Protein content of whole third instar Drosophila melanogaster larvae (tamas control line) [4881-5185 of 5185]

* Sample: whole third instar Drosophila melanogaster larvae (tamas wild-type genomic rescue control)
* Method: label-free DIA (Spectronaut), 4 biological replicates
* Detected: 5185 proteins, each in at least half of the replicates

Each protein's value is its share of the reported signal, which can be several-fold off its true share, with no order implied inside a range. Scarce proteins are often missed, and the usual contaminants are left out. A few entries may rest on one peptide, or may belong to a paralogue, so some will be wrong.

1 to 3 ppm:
Adck5 (AarF domain containing kinase 5, isoform A); AdipoR (Adiponectin receptor protein); Ag5r2 (Venom allergen-1); Ak6 (Adenylate kinase isoenzyme 6 homolog); alrm (Astrocytic leucine-rich repeat molecule); Amyrel (Alpha-amylase-related protein); anon-21Cb (IP13529p); anon-WO0118547.264 (RH14937p); Arfip (Arfaptin); ArgRS-m (Probable arginine--tRNA ligase, mitochondrial); Arp8 (Actin-related protein 8); Atg12 (Autophagy protein 12-like); beta4GalNAcTB; BicDR (Bicaudal D-related protein homolog).
BomBc3 (Bomanin bicipital 3, isoform A); Brd7-9 (Bromodomain containing 7/9); Btk (Tyrosine-protein kinase Btk); Cables1 (Uncharacterized protein, isoform B); Cad99C (Cadherin-99C); caps (Capricious, isoform E); CG-6428 (asparaginase); CG11837 (Probable dimethyladenosine transferase); CG14230 (Probable RNA-binding protein CG14230); CG15407 (FI02831p); CG15892 (Uncharacterized protein, isoform A); CG1846 (GH08220p); CG2858 (Fatty acyl-CoA reductase); CG31686 (RH13166p).
CG31687-PA (Uncharacterized protein, isoform B); CG32689 (Uncharacterized protein, isoform D); CG33331 (Phosphatidate cytidylyltransferase, mitochondrial); CG34039-RA (IP19808p); CG3430 (Mini-chromosome maintenance complex-binding protein); CG3556 (Uncharacterized protein CG3556); CG4346 (Phospholipase A2); CG4827-RA (MIP06385p); CG6239 (Uncharacterized protein, isoform G); CG9776 (Zinc finger matrin-type protein CG9776); CG9951 (Coiled-coil domain-containing protein 22 homolog); Cln3 (Battenin); clone 1.14 (Titin); Cmtr1 (Cap-specific mRNA (nucleoside-2'-O-)-methyltransferase 1).
coil (Coilin); conv (Acid labile subunit); Cpr56F (Cuticular protein 56F); Cpsf73 (Cleavage and polyadenylation specificity factor 73); Ctu2 (Cytoplasmic tRNA 2-thiolation protein 2); Cyp318a1 (Probable cytochrome P450 318a1); Cyp4d20 (Probable cytochrome P450 4d20); Dab (Protein disabled); Dbp21E2 (DEAD box protein 21E2); dC1GalT2 (Glycoprotein-N-acetylgalactosamine 3-beta-galactosyltransferase 1); Dcp-1 (Caspase-1); dlp (Dally-like, isoform C); Dmc1 (Uncharacterized protein, isoform A); Dmel\CG10505 (Uncharacterized protein).
Dmel\CG10555 (Uncharacterized protein, isoform A); Dmel\CG10559 (CHK kinase-like domain-containing protein); Dmel\CG10914 (RE23670p); Dmel\CG10918 (Uncharacterized protein); Dmel\CG11883 (Uncharacterized protein, isoform C); Dmel\CG11905 (RE29488p); Dmel\CG12499 (Nucleolar pre-ribosomal-associated protein 1); Dmel\CG13088 (AT02038p); Dmel\CG13384 (Uncharacterized protein, isoform D); Dmel\CG13390 (Mitochondrial ribosome-associated GTPase 2); Dmel\CG13605 (LP20373p); Dmel\CG1407 (Palmitoyltransferase); Dmel\CG14606 (Uncharacterized protein, isoform C); Dmel\CG14646 (RE35255p).
Dmel\CG15152 (GEO12076p1); Dmel\CG15221 (Major facilitator superfamily (MFS) profile domain-containing protein); Dmel\CG16756 (lysozyme); Dmel\CG17145 (FI03257p); Dmel\CG17560 (Fatty acyl-CoA reductase); Dmel\CG17752 (LP04053p); Dmel\CG18765 (IP10846p); Dmel\CG2187 (Uncharacterized protein D3-100EF); Dmel\CG3108 (LP17541p); Dmel\CG31267 (Peptidase S1 domain-containing protein); Dmel\CG31717 (AT30094p); Dmel\CG33301 (Uncharacterized protein, isoform A); Dmel\CG33510 (CHK kinase-like domain-containing protein); Dmel\CG34215 (GEO11311p1).
Dmel\CG34268 (GEO02688p1); Dmel\CG3632 (Uncharacterized protein, isoform J); Dmel\CG3984 (Uncharacterized protein); Dmel\CG42497 (GEO02620p1); Dmel\CG43064 (Uncharacterized protein, isoform A); Dmel\CG43366 (Serpin domain-containing protein); Dmel\CG4611 (RE45108p); Dmel\CG4884 (MIP05919p); Dmel\CG5447 (Ras modification protein ERF4); Dmel\CG7049 (Sulfatase-modifying factor enzyme-like domain-containing protein); Dmel\CG7222 (LD11371p); Dmel\CG7728 (LD38375p); Dmel\CG9411 (LD45449p); Dmel\CG9706 (Uncharacterized protein, isoform C).
Dmel\CG9864 (LP19554p); dome (Cytokine receptor); DS01368.1 (RE25285p); EG:171E4.4 (GEO08311p1); ena (Protein enabled); Eogt (EGF domain-specific O-linked N-acetylglucosamine transferase); Evi5 (Ecotropic viral integration site 5 ortholog); Fcp1 (RNA polymerase II subunit A C-terminal domain phosphatase); Fip1 (Factor interacting with poly(A) polymerase 1); fipi (Factor of interpulse interval); fog (Protein folded gastrulation); foi (Zinc transporter foi); Gcn2 (non-specific serine/threonine protein kinase); Gnf1 (Replication factor C subunit 1).
hang (Zinc finger protein hangover); hppy (Mitogen-activated protein kinase kinase kinase kinase); IntS9 (Integrator complex subunit 9); IP3K2 (Kinase); Ipp (Inositol polyphosphate 1-phosphatase); JhI-21 (Amino acid transporter protein JHI-21); jigr1 (Jing interacting gene regulatory 1, isoform A); Jon99Ci (Serine protease 3); Jon99Fi (Jonah 99Fi); Klp3A (EG:BACR25B3.9 protein); Ku80 (ATP-dependent DNA helicase II subunit 2); l(3)04053 (Lethal (3) 04053); lds (Transcription termination factor 2); Lip3 (Lipase 3).
Lnk (Lnk, isoform E); loh (Lonely heart, isoform D); lt (Vacuolar protein sorting-associated protein 41 homolog); lute (Lute, isoform D); MAGE (MAGE); Mal-B2 (alpha-glucosidase); MED6 (Mediator of RNA polymerase II transcription subunit 6); Mef2 (Myocyte-specific enhancer factor 2); Mekk1 (Mitogen-activated protein kinase kinase kinase 4); melt (Protein melted); mIF2 (FI21480p1); modSP (Modular serine protease); Mondo (FI20159p1); Mpped (Calcineurin-like phosphoesterase domain-containing protein).
mRpL49 (Large ribosomal subunit protein mL49); mthl9 (Probable G-protein coupled receptor Mth-like 9); mtTFB2 (Dimethyladenosine transferase 2, mitochondrial); Nazo (Protein Nazo); Nbr (Exonuclease mut-7 homolog); neat (LD38576p); Nelf-A (Negative elongation factor A); NEST:bs15f01 (RE06837p); Noc3 (Nucleolar complex protein 3); OXA1L (BcDNA.GH02220); park (E3 ubiquitin-protein ligase parkin); Pde8 (High affinity cAMP-specific and IBMX-insensitive 3',5'-cyclic phosphodiesterase 8); peg (Protein pegasus); Pex11c (Peroxin 11c, isoform B).
PGAP5 (Metallophosphoesterase 1 homolog); PGRP-LC (Peptidoglycan-recognition protein LC); Pkg21D (cGMP-dependent protein kinase, isozyme 1); ple (Tyrosine 3-monooxygenase); promL (Prominin-like protein); Prosap (Prosap, isoform D); Prp4k (Serine/threonine-protein kinase PRP4 homolog); Ptp99A (Tyrosine-protein phosphatase 99A); puf (Ubiquitin carboxyl-terminal hydrolase puf); Pus1 (Pseudouridylate synthase 1 homolog); R5_2R:11947059..11948303 (LD33689p); rad50 (DNA repair protein RAD50); Ranbp16 (Ran-binding protein 16); raskol (Ras GTPase-activating protein raskol).
Rcd1 (Reduction in Cnn dots 1, isoform D); Rexo5 (LD29573p); RhoGAP15B (Rho GTPase activating protein at 15B, isoform B); RhoGAP92B (Rho GTPase-activating protein 92B); RluA-2 (Pseudouridylate synthase RPUSD2); Rpp25 (FI09323p); Rsod (Related to Sod); sau (Golgi phosphoprotein 3 homolog sauron); Sbat (N-alpha-acetyltransferase 38, NatC auxiliary subunit); SD09067p (DUF2428 domain-containing protein); Sec15 (Exocyst complex component 6); Sema2a (Semaphorin-2A); Shark (Tyrosine-protein kinase Shark); sl (1-phosphatidylinositol 4,5-bisphosphate phosphodiesterase gamma).
Slbp (Histone RNA hairpin-binding protein); Sld5 (DNA replication complex GINS protein SLD5); SmydA-3 (RE12806p); sNPF (Short neuropeptide F); snz (FI21262p1); Spn47C (GH18514p); SPoCk (Calcium-transporting ATPase); St3 (Sulfotransferase 3, isoform C); sti (non-specific serine/threonine protein kinase); su(f) (Protein suppressor of forked); su(Hw) (Zinc finger protein su(Hw)); Syn (Synapsin); Taf7 (Transcription initiation factor TFIID subunit 7); Tango14 (ditrans,polycis-polyprenyl diphosphate synthase [(2E,6E)-farnesyldiphosphate specific]).
Taz (Tafazzin); Ten-m (Teneurin-m); tou (Toutatis, isoform G); Trpm (Transient receptor potential cation channel trpm); trus (Toys are us); Ugt302K1 (UDP-glucuronosyltransferase); Ugt37C1 (EG:EG0003.4 protein); unc-104 (Kinesin-like protein unc-104); unk (RING finger protein unkempt); vir (Protein virilizer); Vps33B (Vacuolar protein sorting 33B); Wdr37 (WD repeat-containing protein 37); Wrb (AT11343p); wrm2 (Wurmchen 2, isoform A).
Xpd (General transcription and DNA repair factor IIH helicase subunit XPD); yellow-k (RT02937p); yrt (Moesin/ezrin/radixin homolog 1); zf30C (LD23102p).

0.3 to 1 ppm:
Acsx3 (Acyl-CoA synthetase X3); Ankrd11 (Uncharacterized protein, isoform B); BcDNA:LD21969 (AT31036p); bdl (Protein borderless); bez (GH19047p); CG30493;CG30496;l(2)08492 (RE73310p); CG32590 (BLOC-1-related complex subunit 8 homolog); CG33169 (Single-pass membrane and coiled-coil domain-containing protein 4 homolog); CG3591 (Uncharacterized protein); CG6947 (Uncharacterized protein, isoform C).
CG7323 (Uncharacterized protein, isoform D); CG9154 (Protein-lysine N-methyltransferase CG9154); Coq4 (Ubiquinone biosynthesis protein COQ4 homolog, mitochondrial); Cox10 (Protoheme IX farnesyltransferase, mitochondrial); Cpr49Ah (Cuticular protein 49Ah); Cpr62Bb (Cuticular protein 62Bb, isoform A); Cyp28d2 (Probable cytochrome P450 28d2); Cyp301a1 (Probable cytochrome P450 301a1, mitochondrial); Cyp313a3 (Probable cytochrome P450 313a3); Cyp49a1 (Probable cytochrome P450 49a1).
DMAP1 (DNA methyltransferase 1-associated protein 1); Dmel\CG10337 (ascorbate ferrireductase (transmembrane)); Dmel\CG12325 (LD10780p); Dmel\CG12355 (Uncharacterized protein, isoform B); Dmel\CG12896 (1-Cys peroxiredoxin); Dmel\CG13315 (GEO09635p1); Dmel\CG13627 (Uncharacterized protein, isoform C); Dmel\CG13901 (Protein DPCD); Dmel\CG14641 (Pre-mRNA-splicing factor RBM22); Dmel\CG15255 (Metalloendopeptidase).
Dmel\CG15731 (DUF4766 domain-containing protein); Dmel\CG1620 (Uncharacterized protein, isoform A); Dmel\CG3348 (GEO07187p1); Dmel\CG4842 (Fat body protein 2); Dmel\CG5823 (Ubiquitin-conjugating enzyme E2 J2); Dmel\CG6144 (LD37206p); Dmel\CG8192 (FI18007p1); Dmel\CG8435 (Splicing factor YJU2); Dmel\CG8726 (PX domain-containing protein kinase-like protein); Ehbp1 (Eps15 homology domain containing protein-binding protein 1, isoform G).
GABA-B-R1 (IP03705p); Git (ARF GTPase-activating protein Git); InR (Insulin-like receptor); Lrt (Leucine-rich tendon-specific protein, isoform B); Mau2 (MAU2 chromatid cohesion factor homolog); mim (Missing-in-metastasis, isoform G); Muc68Ca (Mucin 68Ca); Nirvana (Uncharacterized protein, isoform B); Not11 (CCR4-NOT transcription complex subunit 11); PEK (Eukaryotic translation initiation factor 2-alpha kinase).
pio (GH04558p); ptch (28S rRNA (uridine-N(3))-methyltransferase); Rab30 (Ras-related protein Rab-30); Rassf (LD40758p); sad (Cytochrome P450 315a1, mitochondrial); scaf6 (LD21442p); Spn (Neurabin-1); Spn100A (Serpin 100A); Syx17 (Syntaxin 17, isoform B); Tango10 (HL07962p).
temp (LD45906p); thetaTry (Trypsin theta); ubl (Ubiquitin-like protein 5); Usp32 (Ubiquitin carboxyl-terminal hydrolase 32); Vps16B (Vacuolar protein sorting-associated protein 16B); wrm1 (Wurmchen 1, isoform B); wun (Wunen, isoform C); Ythdf (YTH domain-containing family protein); z (Regulatory protein zeste).

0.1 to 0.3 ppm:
Aatf (Protein Aatf); Argk2 (arginine kinase); CG1295 (Uncharacterized protein, isoform C); CG13498 (Uncharacterized protein, isoform G); Dmel\CG14418 (Uncharacterized protein, isoform B); Dmel\CG3437 (SAC3/GANP/THP3 conserved domain-containing protein); Dmel\CG43402 (MIP12608p); Dmel\CG5111 (FI08017p); Dmel\CG5892 (Nose resistant-to-fluoxetine protein N-terminal domain-containing protein); Dmel\CG7272 (Sugar transporter SWEET); Dmel\CG7888 (GH09436p); dSLC5A3 (LD47995p); Gli (FI18641p1); mRpS21 (Mitochondrial ribosomal protein S21, isoform A); RabGGTb (Geranylgeranyl transferase type-2 subunit beta); Rhau (RNA helicase); SP82 (trypsin); Taf2 (Transcription initiation factor TFIID subunit 2).

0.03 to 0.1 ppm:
Dmel\CG18649 (Uncharacterized protein, isoform A); Ugt49B2 (UDP-glucuronosyltransferase); w (Protein white).

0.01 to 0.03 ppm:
CycH (Cyclin-H).